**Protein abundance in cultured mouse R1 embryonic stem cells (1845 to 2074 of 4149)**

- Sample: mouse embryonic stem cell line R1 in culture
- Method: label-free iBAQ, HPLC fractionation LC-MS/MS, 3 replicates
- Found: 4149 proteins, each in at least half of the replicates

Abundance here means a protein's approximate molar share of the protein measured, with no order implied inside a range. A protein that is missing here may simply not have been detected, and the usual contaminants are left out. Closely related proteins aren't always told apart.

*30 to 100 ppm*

| gene name | accession | name |
| --- | --- | --- |
| Abcg2 | Q7TMS5 | Broad substrate specificity ATP-binding cassette transporter ABCG2 |
| Abi1 | Q8CBW3 | Abl interactor 1 |
| Adprh | P54923 | ADP-ribosylhydrolase ARH1 |
| Adss2 | P46664 | Adenylosuccinate synthetase isozyme 2 |
| Ago2 | Q8CJG0 | Protein argonaute-2 |
| Ak3 | Q9WTP7 | GTP:AMP phosphotransferase AK3, mitochondrial |
| Akr7a2 | Q8CG76 | Aflatoxin B1 aldehyde reductase member 2 |
| Alg5 | Q9DB25 | Dolichyl-phosphate beta-glucosyltransferase |
| Alkbh7 | Q9D6Z0 | Alpha-ketoglutarate-dependent dioxygenase alkB homolog 7, mitochondrial |
| Anxa6 | P14824 | Annexin A6 |
| Anxa7 | Q07076 | Annexin A7 |
| Ap1b1 | O35643 | AP-1 complex subunit beta-1 |
| Ap1g1 | P22892 | AP-1 complex subunit gamma-1 |
| Apmap | Q9D7N9 | Adipocyte plasma membrane-associated protein |
| Arpc1a | Q9R0Q6 | Actin-related protein 2/3 complex subunit 1A |
| Atl3 | Q91YH5 | Atlastin-3 |
| Atp6v1d | P57746 | V-type proton ATPase subunit D |
| Bcas2 | Q9D287 | Pre-mRNA-splicing factor SPF27 |
| Bet1l | O35153 | BET1-like protein |
| Bola2 | Q8BGS2 | BolA-like protein 2 |
| Bola3 | Q8CEI1 | BolA-like protein 3 |
| Bzw2 | Q91VK1 | eIF5-mimic protein 1 |
| Ccdc124 | Q9D8X2 | Coiled-coil domain-containing protein 124 |
| Ccdc167 | Q9D162 | Coiled-coil domain-containing protein 167 |
| Cd63 | P41731 | CD63 antigen |
| Cdk5rap3 | Q99LM2 | CDK5 regulatory subunit-associated protein 3 |
| Cept1 | Q8BGS7 | Choline/ethanolaminephosphotransferase 1 |
| Cfdp1 | O88271 | Craniofacial development protein 1 |
| Chmp6 | P0C0A3 | Charged multivesicular body protein 6 |
| Ciao1 | Q99KN2 | Probable cytosolic iron-sulfur protein assembly protein CIAO1 |
| Ciapin1 | Q8WTY4 | Anamorsin |
| Ckmt1 | P30275 | Creatine kinase U-type, mitochondrial |
| Cltb | Q6IRU5 | Clathrin light chain B |
| Cnn2 | Q08093 | Calponin-2 |
| Cnot2 | Q8C5L3 | CCR4-NOT transcription complex subunit 2 |
| Cnpy4 | Q8BQ47 | Protein canopy homolog 4 |
| Coa6 | Q8BGD8 | Cytochrome c oxidase assembly factor 6 homolog |
| Coa8 | Q9CQW7 | Cytochrome c oxidase assembly factor 8 |
| Copg2 | Q9QXK3 | Coatomer subunit gamma-2 |
| Cox18 | Q8VC74 | Cytochrome c oxidase assembly protein COX18, mitochondrial |
| Cpne3 | Q8BT60 | Copine-3 |
| Csnk2a2 | O54833 | Casein kinase II subunit alpha' |
| Ddx28 | Q9CWT6 | Probable ATP-dependent RNA helicase DDX28 |
| Derl1 | Q99J56 | Derlin-1 |
| Dhrs13 | Q5SS80 | Dehydrogenase/reductase SDR family member 13 |
| Dipk2a | Q3USZ8 | Divergent protein kinase domain 2A |
| Dis3 | Q9CSH3 | Exosome complex exonuclease RRP44 |
| Eif2d | Q61211 | Eukaryotic translation initiation factor 2D |
| Eif4a2 | P10630 | Eukaryotic initiation factor 4A-II |
| Eif4e2 | Q8BMB3 | Eukaryotic translation initiation factor 4E type 2 |
| Emc3 | Q99KI3 | ER membrane protein complex subunit 3 |
| Endog | O08600 | Endonuclease G, mitochondrial |
| Eny2 | Q9JIX0 | Transcription and mRNA export factor ENY2 |
| Ergic2 | Q9CR89 | Endoplasmic reticulum-Golgi intermediate compartment protein 2 |
| Erlec1 | Q8VEH8 | Endoplasmic reticulum lectin 1 |
| Erlin1 | Q91X78 | Erlin-1 |
| Fabp5 | Q05816 | Fatty acid-binding protein 5 |
| Fam177a1 | Q8BR63 | Protein FAM177A1 |
| Fam185a | Q7TPD2 | Protein FAM185A |
| Fbll1 | Q80WS3 | RNA 2'-O-methyltransferase FBLL1 |
| Fdx2 | Q9CPW2 | Ferredoxin-2, mitochondrial |
| Fermt2 | Q8CIB5 | Fermitin family homolog 2 |
| Flot2 | Q60634 | Flotillin-2 |
| Foxred1 | Q3TQB2 | FAD-dependent oxidoreductase domain-containing protein 1 |
| G6pdx | Q00612 | Glucose-6-phosphate 1-dehydrogenase X |
| Gaa | P70699 | Lysosomal alpha-glucosidase |
| Gdf3 | Q07104 | Growth/differentiation factor 3 |
| Glo1 | Q9CPU0 | Lactoylglutathione lyase |
| Glyr1 | Q922P9 | Cytokine-like nuclear factor N-PAC |
| Golm2 | Q6P2L7 | Protein GOLM2 |
| Gpaa1 | Q9WTK3 | GPI-anchor transamidase component GPAA1 |
| H1-0 | P10922 | Histone H1.0 |
| Hddc2 | Q3SXD3 | 5'-deoxynucleotidase HDDC2 |
| Hebp1 | Q9R257 | Heme-binding protein 1 |
| Hgs | Q99LI8 | Hepatocyte growth factor-regulated tyrosine kinase substrate |
| Hmgn1 | P18608 | Non-histone chromosomal protein HMG-14 |
| Hnrnpll | Q921F4 | Heterogeneous nuclear ribonucleoprotein L-like |
| Hnrnpul2 | Q00PI9 | Heterogeneous nuclear ribonucleoprotein U-like protein 2 |
| Hspa13 | Q8BM72 | Heat shock 70 kDa protein 13 |
| Hsph1 | Q61699 | Heat shock protein 105 kDa |
| Idh1 | O88844 | Isocitrate dehydrogenase [NADP] cytoplasmic |
| Ifi30 | Q9ESY9 | Gamma-interferon-inducible lysosomal thiol reductase |
| Imp3 | Q921Y2 | U3 small nucleolar ribonucleoprotein protein IMP3 |
| Itga3 | Q62470 | Integrin alpha-3 |
| Kdm1a | Q6ZQ88 | Lysine-specific histone demethylase 1A |
| Kif11 | Q6P9P6 | Kinesin-like protein KIF11 |
| Kif2c | Q922S8 | Kinesin-like protein KIF2C |
| Lars2 | Q8VDC0 | Probable leucine--tRNA ligase, mitochondrial |
| Lgmn | O89017 | Legumain |
| Lmnb2 | P21619 | Lamin-B2 |
| Lnpep | Q8C129 | Leucyl-cystinyl aminopeptidase |
| Lnpk | Q7TQ95 | Endoplasmic reticulum junction formation protein lunapark |
| Lrp2 | A2ARV4 | Low-density lipoprotein receptor-related protein 2 |
| Lrrc57 | Q9D1G5 | Leucine-rich repeat-containing protein 57 |
| Lsm14a | Q8K2F8 | Protein LSM14 homolog A |
| Luc7l2 | Q7TNC4 | Putative RNA-binding protein Luc7-like 2 |
| Luc7l3 | Q5SUF2 | Luc7-like protein 3 |
| Ly75 | Q60767 | Lymphocyte antigen 75 |
| Lyplal1 | Q3UFF7 | Lysophospholipase-like protein 1 |
| Maip1 | Q8BHE8 | m-AAA protease-interacting protein 1, mitochondrial |
| Malsu1 | Q9CWV0 | Mitochondrial assembly of ribosomal large subunit protein 1 |
| Man2a1 | P27046 | Alpha-mannosidase 2 |
| Map1lc3a | Q91VR7 | Microtubule-associated protein 1 light chain 3 alpha |
| Map2k1 | P31938 | Dual specificity mitogen-activated protein kinase kinase 1 |
| Mat2a | Q3THS6 | S-adenosylmethionine synthase isoform type-2 |
| Mcam | Q8R2Y2 | Cell surface glycoprotein MUC18 |
| Mia2 | Q91ZV0 | Melanoma inhibitory activity protein 2 |
| Mpp7 | Q8BVD5 | MAGUK p55 subfamily member 7 |
| Mrpl35 | Q9CQL6 | Large ribosomal subunit protein bL35m |
| Mtap | Q9CQ65 | S-methyl-5'-thioadenosine phosphorylase |
| Mtg1 | Q8R2R6 | Mitochondrial ribosome-associated GTPase 1 |
| Mtnd5 | P03921 | NADH-ubiquinone oxidoreductase chain 5 |
| Nap1l4 | Q78ZA7 | Nucleosome assembly protein 1-like 4 |
| Nars2 | Q8BGV0 | Asparaginyl-tRNA synthetase |
| Ngrn | Q99KS2 | Neugrin |
| Nme6 | O88425 | Nucleoside diphosphate kinase 6 |
| Nol10 | Q5RJG1 | Nucleolar protein 10 |
| Nudc | O35685 | Nuclear migration protein nudC |
| Nup107 | Q8BH74 | Nuclear pore complex protein Nup107 |
| Nup133 | Q8R0G9 | Nuclear pore complex protein Nup133 |
| Nup160 | Q9Z0W3 | Nuclear pore complex protein Nup160 |
| Nup58 | Q8R332 | Nucleoporin p58/p45 |
| Nup85 | Q8R480 | Nuclear pore complex protein Nup85 |
| Nup98 | Q6PFD9 | Nuclear pore complex protein Nup98-Nup96 |
| Nxf1 | Q99JX7 | Nuclear RNA export factor 1 |
| Ogt | Q8CGY8 | UDP-N-acetylglucosamine--peptide N-acetylglucosaminyltransferase 110 kDa subunit |
| Osbpl9 | A2A8Z1 | Oxysterol-binding protein-related protein 9 |
| Pals2 | Q9JLB0 | Protein PALS2 |
| Pdcd6ip | Q9WU78 | Programmed cell death 6-interacting protein |
| Pelp1 | Q9DBD5 | Proline-, glutamic acid- and leucine-rich protein 1 |
| Pfdn2 | O70591 | Prefoldin subunit 2 |
| Pfdn5 | Q9WU28 | Prefoldin subunit 5 |
| Pigt | Q8BXQ2 | GPI-anchor transamidase component PIGT |
| Pla2g15 | Q8VEB4 | Lysosomal phospholipase A and acyltransferase |
| Plcb3 | P51432 | 1-phosphatidylinositol 4,5-bisphosphate phosphodiesterase beta-3 |
| Plec | Q9QXS1 | Plectin |
| Plekhf2 | Q91WB4 | Pleckstrin homology domain-containing family F member 2 |
| Plpbp | Q9Z2Y8 | Pyridoxal phosphate homeostasis protein |
| Pnn | O35691 | Pinin |
| Poglut2 | Q9JHP7 | Protein O-glucosyltransferase 2 |
| Ppt1 | O88531 | Palmitoyl-protein thioesterase 1 |
| Pqbp1 | Q91VJ5 | Polyglutamine-binding protein 1 |
| Prorp | Q8JZY4 | Mitochondrial ribonuclease P catalytic subunit |
| Prpf40a | Q9R1C7 | Pre-mRNA-processing factor 40 homolog A |
| Prrc2c | Q3TLH4 | Protein PRRC2C |
| Psmb1 | O09061 | Proteasome subunit beta type-1 |
| Psmd8 | Q9CX56 | 26S proteasome non-ATPase regulatory subunit 8 |
| Ptcd2 | Q8R3K3 | Pentatricopeptide repeat-containing protein 2, mitochondrial |
| Pum1 | Q80U78 | Pumilio homolog 1 |
| Purb | O35295 | Transcriptional regulator protein Pur-beta |
| Pyurf | Q9D1C3 | Protein preY, mitochondrial |
| Rida | P52760 | 2-iminobutanoate/2-iminopropanoate deaminase |
| Rnh1 | Q91VI7 | Ribonuclease inhibitor |
| Rpf2 | Q9JJ80 | Ribosome production factor 2 homolog |
| Rpl7l1 | Q9D8M4 | Large ribosomal subunit protein uL30-like 1 |
| Rpusd3 | Q14AI6 | Mitochondrial mRNA pseudouridine synthase Rpusd3 |
| RtcA | Q9D7H3 | RNA 3'-terminal phosphate cyclase |
| Rybp | Q8CCI5 | RING1 and YY1-binding protein |
| Sae1 | Q9R1T2 | SUMO-activating enzyme subunit 1 |
| Safb | D3YXK2 | Scaffold attachment factor B1 |
| Sall4 | Q8BX22 | Sal-like protein 4 |
| Sars1 | P26638 | Serine--tRNA ligase, cytoplasmic |
| Scrib | Q80U72 | Protein scribble homolog |
| Sec31a | Q3UPL0 | Protein transport protein Sec31A |
| Sec61a2 | Q9JLR1 | Protein transport protein Sec61 subunit alpha isoform 2 |
| Sel1l | Q9Z2G6 | Protein sel-1 homolog 1 |
| Septin1 | P42209 | Septin-1 |
| Sgta | Q8BJU0 | Small glutamine-rich tetratricopeptide repeat-containing protein alpha |
| Shc1 | P98083 | SHC-transforming protein 1 |
| Slc11a2 | P49282 | Natural resistance-associated macrophage protein 2 |
| Slc1a5 | P51912 | Neutral amino acid transporter B(0) |
| Slc25a32 | Q8BMG8 | Solute carrier family 25 member 32 |
| Slc35f2 | Q7TML3 | Solute carrier family 35 member F2 |
| Slc4a7 | Q8BTY2 | Sodium bicarbonate cotransporter 3 |
| Smc4 | Q8CG47 | Structural maintenance of chromosomes protein 4 |
| Smn1 | P97801 | Survival motor neuron protein |
| Sntb2 | Q61235 | Beta-2-syntrophin |
| Snw1 | Q9CSN1 | SNW domain-containing protein 1 |
| Snx5 | Q9D8U8 | Sorting nexin-5 |
| Snx9 | Q91VH2 | Sorting nexin-9 |
| Spint2 | Q9WU03 | Kunitz-type protease inhibitor 2 |
| Spns1 | Q8R0G7 | Protein spinster homolog 1 |
| Sqstm1 | Q64337 | Sequestosome-1 |
| Stk24 | Q99KH8 | Serine/threonine-protein kinase 24 |
| Suz12 | Q80U70 | Polycomb protein Suz12 |
| Tmed5 | Q9CXE7 | Transmembrane emp24 domain-containing protein 5 |
| Tmem14c | Q9CQN6 | Transmembrane protein 14C |
| Tmsb4x | P20065 | Thymosin beta-4 |
| Tmtc3 | Q8BRH0 | Protein O-mannosyl-transferase TMTC3 |
| Tom1 | O88746 | Target of Myb1 membrane trafficking protein |
| Tor1aip2 | Q8BYU6 | Torsin-1A-interacting protein 2 |
| Tpd52l2 | Q9CYZ2 | Tumor protein D54 |
| Twf2 | Q9Z0P5 | Twinfilin-2 |
| Txnip | Q8BG60 | Thioredoxin-interacting protein |
| U2surp | Q6NV83 | U2 snRNP-associated SURP motif-containing protein |
| Ubqln2 | Q9QZM0 | Ubiquilin-2 |
| Ung | P97931 | Uracil-DNA glycosylase |
| Usp14 | Q9JMA1 | Ubiquitin carboxyl-terminal hydrolase 14 |
| Vars2 | Q3U2A8 | Valine--tRNA ligase, mitochondrial |
| Vma12 | Q5SYH2 | Vacuolar ATPase assembly protein VMA12 |
| Vps45 | P97390 | Vacuolar protein sorting-associated protein 45 |
| Wdfy1 | E9Q4P1 | WD repeat and FYVE domain-containing protein 1 |
| Wdr12 | Q9JJA4 | Ribosome biogenesis protein WDR12 |
| Wdr43 | Q6ZQL4 | WD repeat-containing protein 43 |
| Wdr45b | Q9CR39 | WD repeat domain phosphoinositide-interacting protein 3 |
| Zdbf2 | Q5SS00 | DBF4-type zinc finger-containing protein 2 homolog |
| Znf622 | Q91VY9 | Cytoplasmic 60S subunit biogenesis factor ZNF622 |

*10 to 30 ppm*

| gene | accession | description |
| --- | --- | --- |
| Adck1 | Q9D0L4 | AarF domain-containing protein kinase 1 |
| Cdc42se2 | Q8BGH7 | CDC42 small effector protein 2 |
| Col18a1 | P39061 | Collagen alpha-1(XVIII) chain |
| D2hgdh | Q8CIM3 | D-2-hydroxyglutarate dehydrogenase, mitochondrial |
| Dmac2l | Q9CRA7 | ATP synthase subunit s, mitochondrial |
| Ftsj3 | Q9DBE9 | pre-rRNA 2'-O-ribose RNA methyltransferase FTSJ3 |
| Golga2 | Q921M4 | Golgin subfamily A member 2 |
| Hs2st1 | Q8R3H7 | Heparan sulfate 2-O-sulfotransferase 1 |
| Jam2 | Q9JI59 | Junctional adhesion molecule B |
| Ldlr | P35951 | Low-density lipoprotein receptor |
| Lmf2 | Q8C3X8 | Lipase maturation factor 2 |
| Lsm1 | Q8VC85 | U6 snRNA-associated Sm-like protein LSm1 |
| Nat10 | Q8K224 | RNA cytidine acetyltransferase |
| Ncapd2 | Q8K2Z4 | Condensin complex subunit 1 |
| Pex13 | Q9D0K1 | Peroxisomal membrane protein PEX13 |
| Pmvk | Q9D1G2 | Phosphomevalonate kinase |
| Prkaca | P05132 | cAMP-dependent protein kinase catalytic subunit alpha |
| Ptp4a2 | O70274 | Protein tyrosine phosphatase type IVA 2 |
| Rab27a | Q9ERI2 | Ras-related protein Rab-27A |
| Rab31 | Q921E2 | Ras-related protein Rab-31 |
| Sec23b | Q9D662 | Protein transport protein Sec23B |
| Sh3bgrl3 | Q91VW3 | SH3 domain-binding glutamic acid-rich-like protein 3 |
| Washc2 | Q6PGL7 | WASH complex subunit 2 |